Cd93 Complement component C1q receptor, Rattus norvegicus

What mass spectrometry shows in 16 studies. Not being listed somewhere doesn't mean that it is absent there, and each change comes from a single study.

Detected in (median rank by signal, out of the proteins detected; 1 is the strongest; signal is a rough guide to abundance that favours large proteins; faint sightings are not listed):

- blood; rank 380 of 1400 (1 study)
- lung; rank 1200 of 5100 (3 studies, 1100 to 2300)
- heart ventricle; rank 1300 of 2100 (1 study)
- heart left ventricle; rank 1800 of 3300 (2 studies, 1700 to 1900)
- primitive heart tube; rank 3000 of 7100 (1 study)
- heart; rank 2500 of 4500 (6 studies, 970 to 3900)
- neurointermediate lobe of pituitary; rank 3200 of 7000 (1 study)

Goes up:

- spinal cord of adult Sprague-Dawley rats | cryoapplication spinal cord injury site vs intact (15 h) | 2.4-fold (n=2)

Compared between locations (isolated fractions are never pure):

- Rattus norvegicus | kidney vs lung | 9.9-fold lower (n=8, technical repeats)
- Rattus norvegicus | lung vs kidney | quantified only in lung (n=4)